**Homo sapiens IGF2BP1, Insulin-like growth factor 2 mRNA-binding protein 1 (entries 1 to 291 of 583)**

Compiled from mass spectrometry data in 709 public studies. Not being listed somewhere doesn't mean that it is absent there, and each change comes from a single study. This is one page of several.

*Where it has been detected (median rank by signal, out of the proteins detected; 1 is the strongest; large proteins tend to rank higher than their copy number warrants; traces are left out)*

iPSC-derived midbrain progenitor cells | rank 39 of 6700 (1 study)
Huh7 cells (Homo sapiens with MERS coronavirus) | rank 55 of 6900 (1 study)
embryoid bodies | rank 60 of 7200 (1 study)
neural stem cell spheroids | rank 37 of 2600 (1 study)
iPSC-derived cardiac cells | rank 63 of 6800 (1 study)
Huh7 cells (Homo sapiens with SARS coronavirus) | rank 74 of 6500 (1 study)
VL-17A cells | rank 78 of 6100 (1 study)
D283 Med cells | rank 100 of 9600 (1 study)
iPSC-derived neuronal cells | rank 90 of 7600 (1 study)
Hep3B2.1-7 cells | rank 89 of 6600 (1 study)
brainstem organoids | rank 61 of 3000 (1 study)
Huh7 cells (Homo sapiens with Severe acute respiratory syndrome coronavirus 2) | rank 87 of 5900 (2 studies, 76 to 98)
embryonic stem cells | rank 96 of 7100 (6 studies, 28 to 270)
lentoid bodies | rank 110 of 8700 (1 study)
Caco-2 cells (Homo sapiens with Severe acute respiratory syndrome coronavirus 2) | rank 89 of 5100 (4 studies, 54 to 220)
MAST109 cells | rank 120 of 8700 (1 study)
293T cells (Homo sapiens with Severe acute respiratory syndrome coronavirus 2) | rank 110 of 7600 (1 study)
Ewing sarcoma xenograft tumors (Homo sapiens with Mus musculus) | rank 99 of 5600 (1 study)
cerebral organoids | rank 98 of 5400 (7 studies, 62 to 2400)
telencephalic organoids | rank 100 of 5900 (1 study)
neural stem cells | rank 130 of 8400 (2 studies, 120 to 130)
H9 embryonic stem cells | rank 98 of 4600 (1 study)
KCNR cells | rank 140 of 8700 (1 study)
iPSC-derived podocytes | rank 85 of 3400 (1 study)
stem cell-derived cerebral organoids | rank 110 of 5600 (1 study)
induced pluripotent stem cells | rank 120 of 7000 (20 studies, middle half 92 to 190)
iPSC-derived neurons | rank 120 of 6800 (6 studies, 33 to 340)
iPSC-derived cardiomyocyte differentiation culture | rank 100 of 4400 (1 study)
C3A cells | rank 91 of 3400 (1 study)
stem cell-derived cardiomyocyte aggregates | rank 98 of 4000 (1 study)
neurons | rank 120 of 5800 (1 study)
neural progenitor cells | rank 120 of 5700 (5 studies, 33 to 340)
NT2-D1 cells | rank 110 of 4800 (1 study)
iPSC-derived neural cells | rank 160 of 8300 (1 study)
double-positive cells | rank 130 of 5800 (1 study)
iPSC-derived endothelial cells | rank 140 of 6700 (1 study)
MD55A3 cells | rank 150 of 7700 (1 study)
iPSC-derived cardioids | rank 120 of 4600 (1 study)
induced neurons | rank 140 of 5900 (5 studies, 7 to 220)
Mast97 cells | rank 170 of 8700 (1 study)
kidney organoids | rank 120 of 3800 (2 studies, 82 to 150)
pluripotent stem cell-derived neurons | rank 120 of 4100 (1 study)
1411H cells | rank 95 of 2100 (1 study)
LNCaP-abl cells | rank 91 of 1900 (1 study)
iPSC-derived myoblasts | rank 160 of 5700 (1 study)
Caco-2 cells | rank 150 of 4500 (7 studies, 50 to 810)
293T cells | rank 170 of 5400 (2 studies, 110 to 220)
Huh7 cells | rank 180 of 6200 (13 studies, middle half 86 to 300)
HK-2 cells (Homo sapiens with Severe acute respiratory syndrome coronavirus 2) | rank 150 of 4300 (1 study)
iPSC-derived dopaminergic neurons | rank 220 of 8800 (1 study)
HepAD38 cells | rank 160 of 4400 (1 study)
hESC-derived organoids | rank 200 of 7200 (1 study)
cortical organoids | rank 170 of 4800 (5 studies, 89 to 2300)
pancreatic duct-like organoids | rank 180 of 5200 (2 studies, 120 to 240)
TIG-3 cells | rank 200 of 6700 (1 study)
HepG2 cells | rank 190 of 5700 (22 studies, middle half 150 to 250)
NT2 cells | rank 200 of 6100 (2 studies, 160 to 230)
QBI-293 cells | rank 210 of 7000 (1 study)
IMR-32 cells | rank 140 of 3200 (1 study)
MO3.13 cells | rank 120 of 1800 (4 studies, 80 to 140)
HEK293 Flp-In cells | rank 260 of 8400 (1 study)
Flp-In 293 cells | rank 250 of 7700 (1 study)
HFFF2 cells (Homo sapiens with Human betaherpesvirus 5) | rank 240 of 6800 (1 study)
Expi293F cells | rank 170 of 3400 (1 study)
A549 cells (Homo sapiens with Simian adenovirus Y25 with Severe acute respiratory syndrome coronavirus 2) | rank 230 of 6400 (1 study)
HEL92.1.7 cells | rank 220 of 5800 (1 study)
A673 cells | rank 230 of 5900 (2 studies, 220 to 240)
frontal lobe | rank 160 of 3000 (1 study)
iPSC-derived cardiomyocytes | rank 210 of 4600 (8 studies, middle half 160 to 310)
HEK293T cells | rank 210 of 4700 (50 studies, middle half 170 to 330)
midbrain organoids | rank 210 of 4400 (2 studies, 160 to 250)
2102Ep cells | rank 180 of 3200 (1 study)
induced hepatocytes | rank 250 of 5900 (1 study)
PLB-985 cells | rank 260 of 5900 (1 study)
KYSE-270 cells | rank 310 of 8300 (1 study)
K562 cells | rank 260 of 5900 (24 studies, middle half 210 to 350)
T-REx-293 cells | rank 300 of 7100 (2 studies, 250 to 340)
iPSC-derived neural stem cells (Homo sapiens with Zika virus) | rank 140 of 1500 (1 study)
cardiac microtissue | rank 210 of 3300 (1 study)
HSC-6 cells | rank 210 of 3200 (1 study)
RD cells | rank 320 of 7700 (2 studies, 240 to 400)
EGI-1 cells | rank 280 of 5800 (1 study)
pluripotent stem cells | rank 280 of 5600 (1 study)
ChiPS4 cells | rank 230 of 3900 (1 study)
HEK293 cells | rank 270 of 5300 (52 studies, middle half 220 to 370)
H460 cells | rank 300 of 6500 (1 study)
iPS cells | rank 220 of 3400 (5 studies, 50 to 380)
A2780 cells | rank 310 of 6100 (4 studies, 170 to 420)
LUHMES cells | rank 280 of 4700 (2 studies, 240 to 310)
HEL cells | rank 300 of 5500 (1 study)
SIG-M5 cells | rank 320 of 5800 (1 study)
iPSC-derived neural stem cells | rank 160 of 1500 (1 study)
KBM-7 cells | rank 370 of 7500 (1 study)
trophectoderm-like cells | rank 400 of 8600 (1 study)
iPSC-derived neural stem cells (Homo sapiens with Dengue virus) | rank 170 of 1500 (1 study)
cardiac organoids | rank 320 of 5200 (2 studies, 250 to 380)
Huh7 cells (Homo sapiens with Zika virus) | rank 190 of 1800 (1 study)
HEK293T cells (Homo sapiens with Severe acute respiratory syndrome coronavirus 2) | rank 320 of 5200 (1 study)
CHP-212 cells | rank 200 of 1900 (1 study)
SET-2 cells | rank 340 of 5900 (1 study)
HEK293A cells | rank 300 of 4400 (1 study)
fibroblasts (Homo sapiens with Human betaherpesvirus 5) | rank 380 of 6900 (1 study)
SNU-423 cells | rank 390 of 6600 (1 study)
brain organoids (Homo sapiens with Oropouche virus) | rank 350 of 5200 (1 study)
BeWo b30 cells | rank 310 of 4000 (1 study)
iPSC-derived cortical neurons | rank 390 of 5500 (2 studies, 290 to 490)
Ramos cells | rank 360 of 4500 (5 studies, 260 to 570)
A549 cells (Homo sapiens with Human adenovirus C serotype 5) | rank 410 of 5600 (1 study)
neuroblastoma cells | rank 220 of 1600 (1 study)
NB4 cells | rank 380 of 4900 (2 studies, 290 to 480)
HAP1 cells | rank 460 of 7000 (11 studies, middle half 310 to 480)
H1688 cells | rank 260 of 2200 (1 study)
SKM-1 cells | rank 430 of 6000 (1 study)
A549-hACE2 cells (Homo sapiens with Severe acute respiratory syndrome coronavirus 2) | rank 460 of 6700 (1 study)
A549-hACE2 cells | rank 460 of 6700 (1 study)
pancreatic β-like cell spheroids | rank 270 of 2400 (1 study)
RD cells (Homo sapiens with Enterovirus A71) | rank 290 of 2600 (1 study)
H1299 cells | rank 490 of 7300 (3 studies, 200 to 560)
A549 cells | rank 450 of 6200 (33 studies, middle half 310 to 680)
OCI-Ly1 cells | rank 510 of 7900 (1 study)
1BR3-hTERT cells | rank 500 of 7400 (1 study)
Huh7 xenograft tumor (Homo sapiens with Mus musculus) | rank 390 of 4400 (1 study)
cortical plate | rank 300 of 2600 (1 study)
HLE-B3 cells | rank 400 of 4600 (1 study)
IMR-90 cells | rank 510 of 7500 (1 study)
BE(2)-C cells | rank 440 of 5400 (2 studies, 420 to 460)
SW480 and SW620 cells | rank 360 of 3700 (1 study)
iPSC-derived skeletal muscle cells | rank 210 of 1200 (1 study)
MRC-5 cells (Homo sapiens with Simian adenovirus Y25 with Severe acute respiratory syndrome coronavirus 2) | rank 470 of 5900 (1 study)
SK-N-BE(2) cells | rank 530 of 7600 (1 study)
teratoma | rank 360 of 3400 (1 study)
iPSC-derived astrocytes (Homo sapiens with JC polyomavirus) | rank 550 of 7600 (1 study)
OECM-1 cells | rank 520 of 6700 (1 study)
HEK293T cells (Homo sapiens with Human immunodeficiency virus 1) | rank 180 of 800 (1 study)
HFFF2 cells | rank 530 of 6700 (1 study)
microglia | rank 550 of 7200 (1 study)
A549 cells (Homo sapiens with Influenza A virus) | rank 560 of 7100 (4 studies, 310 to 1000)
DKFZ-BT40 cells | rank 500 of 5600 (1 study)
SK-N-BE(2)-C cells | rank 470 of 4700 (1 study)
MRC-5 cells | rank 470 of 4700 (2 studies, 450 to 500)
ventricular zone | rank 350 of 2600 (1 study)
Huh7 cells (Homo sapiens with Dengue virus) | rank 300 of 1800 (1 study)
HEK293T cells (Homo sapiens with Human immunodeficiency virus 2) | rank 200 of 820 (1 study)
92-1 cells | rank 390 of 2900 (1 study)
A549 cells (Homo sapiens with Influenza B virus) | rank 520 of 5300 (1 study)
DAOY cells | rank 550 of 5900 (2 studies, 320 to 780)
trophectoderm stem cells | rank 390 of 3000 (1 study)
LPS141 cells | rank 590 of 6600 (1 study)
HFFF-TERT fibroblasts (Homo sapiens with Human betaherpesvirus 5) | rank 610 of 7000 (2 studies, 440 to 780)
NLF cells | rank 440 of 3600 (1 study)
C-28/I2 cells | rank 460 of 3800 (1 study)
A549-ACE2 cells | rank 560 of 5700 (3 studies, 270 to 660)
pancreatic cancer cells | rank 470 of 4000 (1 study)
blastocyst | rank 570 of 5800 (1 study)
Flp-In T-REx 293 cells | rank 690 of 8300 (1 study)
ACH-3P cells | rank 390 of 2600 (1 study)
Huh7 cells (Homo sapiens with Poliovirus) | rank 320 of 1800 (1 study)
choroid plexus organoids | rank 610 of 6300 (1 study)
NCI-H1568 cells | rank 660 of 7200 (1 study)
OVCAR-8 cells | rank 500 of 4100 (2 studies, 320 to 680)
osteosarcoma cells | rank 670 of 7100 (1 study)
mesangial cells | rank 660 of 6800 (1 study)
fibroblasts (Homo sapiens with human cytomegalovirus) | rank 660 of 6600 (1 study)
cortical neurons | rank 380 of 2200 (1 study)
HMC3 cells | rank 730 of 8100 (2 studies, 590 to 870)
RH36 cells | rank 530 of 4300 (1 study)
NBL-S cells | rank 510 of 3900 (1 study)
A549-ACE2 cells (Homo sapiens with Severe acute respiratory syndrome-related coronavirus) | rank 620 of 5700 (1 study)
HL-60 cells | rank 560 of 4600 (6 studies, 240 to 1100)
stem cell-derived islets | rank 560 of 4700 (1 study)
CHLA-266 cells | rank 430 of 2700 (1 study)
A549-ACE2 cells (Homo sapiens with Severe acute respiratory syndrome coronavirus 2) | rank 630 of 5700 (3 studies, 270 to 640)
143B cells | rank 560 of 4500 (1 study)
HMy2.C1R cells | rank 750 of 7700 (1 study)
SW480 cells | rank 700 of 6700 (8 studies, middle half 560 to 800)
BT40 cells | rank 590 of 4600 (1 study)
JeKo-1 cells | rank 650 of 5500 (1 study)
Huh-7 Lunet cells | rank 460 of 2700 (1 study)
SK-HEP-1 cells | rank 540 of 3600 (1 study)
HUVEC | rank 700 of 6000 (7 studies, 390 to 1400)
SF188 cells | rank 480 of 2800 (1 study)
SW620 cells | rank 650 of 5000 (6 studies, 200 to 800)
skeletal muscle organoids | rank 280 of 920 (1 study)
NCI-H838 cells | rank 510 of 3100 (1 study)
A549 cells (Homo sapiens with Severe acute respiratory syndrome coronavirus 2) | rank 590 of 4100 (4 studies, 260 to 810)
LS174T cells | rank 730 of 6000 (1 study)
3D intestinal model (Homo sapiens with Entamoeba histolytica) | rank 330 of 1200 (1 study)
EA.hy926 cells | rank 850 of 7900 (2 studies, 700 to 990)
A375 cells | rank 710 of 5600 (16 studies, middle half 520 to 850)
JHOC-5 cells | rank 810 of 6900 (2 studies, 340 to 1300)
3D intestinal model | rank 320 of 1100 (1 study)
IGROV1 cells | rank 710 of 5200 (1 study)
A1847 cells | rank 660 of 4400 (1 study)
WI-38 cells | rank 500 of 2500 (1 study)
NCI-H23 cells | rank 740 of 5400 (2 studies, 450 to 1000)
embryo | rank 360 of 1200 (1 study)
iPSC-derived microglia | rank 850 of 6500 (3 studies, 420 to 1000)
OV231 cells | rank 910 of 7200 (1 study)
fibroblasts (Homo sapiens with Murine respirovirus) | rank 930 of 7300 (1 study)
EOL-1 cells | rank 840 of 5900 (1 study)
trophoblast stem cells | rank 790 of 5200 (2 studies, 500 to 1100)
MV4-11 cells | rank 890 of 6300 (6 studies, 480 to 2100)
fibroblasts | rank 930 of 6800 (5 studies, 330 to 3300)
A375R cells | rank 860 of 5600 (1 study)
gastric cancer cell lines | rank 1000 of 7500 (1 study)
iPSC-derived midbrain dopaminergic neurons | rank 960 of 6800 (2 studies, 460 to 1500)
umbilical vein endothelial cells | rank 850 of 5400 (5 studies, 530 to 1300)
AC16 cells | rank 940 of 6500 (2 studies, 820 to 1100)
H4 neuroglioma cells | rank 690 of 3500 (1 study)
MelJuso cells | rank 690 of 3400 (1 study)
RMG-1 cells | rank 600 of 2500 (1 study)
OV81.2 cells | rank 1000 of 7200 (1 study)
HCCLM3 cells | rank 940 of 5800 (1 study)
HPNE cells | rank 870 of 4900 (1 study)
placenta barrier model | rank 1000 of 7000 (1 study)
iPSC-derived macrophages | rank 830 of 4500 (4 studies, 570 to 1400)
C-33 A cells | rank 470 of 1400 (1 study)
hepatic progenitor cells | rank 740 of 3400 (1 study)
OCI-AML5 cells | rank 1000 of 5900 (1 study)
brain microvascular endothelial cells | rank 930 of 4900 (5 studies, 850 to 1900)
MEL202 R625G-DEG cells | rank 1200 of 7900 (1 study)
Huh1 cells | rank 1000 of 5900 (2 studies, 900 to 1200)
AC16 cells (Homo sapiens with Severe acute respiratory syndrome coronavirus 2) | rank 900 of 4400 (1 study)
kidney tubular epithelial cells | rank 1300 of 9200 (1 study)
Panc-1 cells | rank 1000 of 5600 (8 studies, middle half 850 to 1200)
HFFF-TERT fibroblasts (Homo sapiens with Vaccinia virus) | rank 1200 of 6900 (2 studies, 1000 to 1300)
SCC-25 cells | rank 800 of 3300 (1 study)
pancreatic stellate cells | rank 920 of 4200 (1 study)
HFFF-TERT fibroblasts | rank 1200 of 6900 (2 studies, 1000 to 1300)
SNU-475 cells | rank 460 of 1000 (1 study)
HFFF-TERT fibroblasts (Homo sapiens with human cytomegalovirus) | rank 1100 of 5800 (1 study)
germinal vesicle oocytes | rank 1100 of 6000 (1 study)
WM239A cells | rank 1200 of 7200 (1 study)
NCI-H1650 cells | rank 850 of 3300 (1 study)
coronary artery endothelial cells | rank 940 of 3900 (2 studies, 760 to 1100)
cancer cell lines | rank 1300 of 6900 (2 studies, 73 to 2400)
brain endothelial cells | rank 1400 of 8500 (1 study)
iPSC-derived astrocytes | rank 1300 of 6800 (4 studies, 880 to 3000)
T-ALL cells | rank 700 of 2100 (1 study)
iPSC-derived retinal pigment epithelium | rank 1400 of 7600 (1 study)
T24 cells | rank 1400 of 7700 (2 studies, 650 to 2100)
2-cell embryo | rank 1200 of 6100 (1 study)
naive pluripotent stem cells | rank 1000 of 4300 (1 study)
blood outgrowth endothelial cells | rank 1400 of 8300 (1 study)
Jurkat cells | rank 1100 of 5000 (18 studies, middle half 740 to 1500)
kidney endothelial cells | rank 1500 of 8500 (1 study)
Ewing sarcoma cells | rank 1400 of 7300 (1 study)
HFE145 cells | rank 780 of 2400 (1 study)
cytotrophoblast progenitor cells | rank 870 of 2900 (1 study)
medial ganglionic eminence | rank 450 of 760 (1 study)
ovarian clear cell carcinoma cells | rank 1300 of 6100 (1 study)
HT-1080 cells | rank 1200 of 5000 (5 studies, 750 to 1200)
CHME3 cells | rank 1000 of 3800 (1 study)
H1792 cells | rank 890 of 2900 (1 study)
K029A cells | rank 1300 of 6600 (1 study)
lung endothelial cells | rank 1600 of 8500 (1 study)
SW1463 cells | rank 1600 of 8600 (1 study)
PNT1A cells | rank 1300 of 5300 (1 study)
cholangiocytes | rank 1500 of 7500 (1 study)
lateral ganglionic eminence | rank 490 of 770 (1 study)
astrocytes (Homo sapiens with Human immunodeficiency virus 1 with Severe acute respiratory syndrome coronavirus 2) | rank 1300 of 5600 (1 study)
SQ20B cells | rank 1000 of 3200 (1 study)
MDA-MB-415 cells | rank 1100 of 4000 (1 study)
MKN cells | rank 860 of 2200 (1 study)
testis | rank 1400 of 5700 (1 study)
SCC13 cells | rank 1200 of 4400 (1 study)
SK-MEL-147 cells | rank 1600 of 8000 (1 study)
intestinal organoid monolayers (Homo sapiens with microbial community) | rank 1500 of 6300 (1 study)
THP-1 cells | rank 1400 of 6000 (9 studies, middle half 900 to 1700)
HFF-1 cells (Homo sapiens with Human betaherpesvirus 5) | rank 1300 of 5100 (1 study)
bone marrow mesenchymal stem cells | rank 1200 of 4400 (2 studies, 750 to 1700)
colorectal cancer organoids | rank 1500 of 6300 (2 studies, 630 to 2400)
astrocytes (Homo sapiens with Severe acute respiratory syndrome coronavirus 2) | rank 1400 of 5600 (1 study)
NCI-H929 cells | rank 1800 of 8500 (1 study)
Burkitt lymphoma tumor | rank 1400 of 4900 (1 study)
SeAx cells | rank 1200 of 3500 (1 study)
aortic smooth muscle cells | rank 1500 of 5300 (1 study)
HFF-1 cells (Homo sapiens with Monkeypox virus) | rank 1100 of 3000 (1 study)
HFE cells | rank 850 of 1700 (1 study)
hepatocyte-like cells | rank 1200 of 3300 (1 study)
cervical squamous cell carcinoma cells | rank 1700 of 6300 (1 study)
endothelial colony forming cells | rank 1900 of 8300 (1 study)
intrahepatic cholangiocarcinoma cell lines | rank 1100 of 2700 (1 study)
GAMG cells | rank 1800 of 7400 (1 study)
breast | rank 1600 of 5900 (1 study)
MKN45 cells | rank 1100 of 2400 (1 study)
H1944 cells | rank 1100 of 2700 (1 study)
LM3 cells | rank 1600 of 5300 (1 study)
KM12C cells | rank 1800 of 6800 (1 study)
aortic endothelial cells | rank 2000 of 8600 (1 study)
JSQ-3 cells | rank 1300 of 3300 (1 study)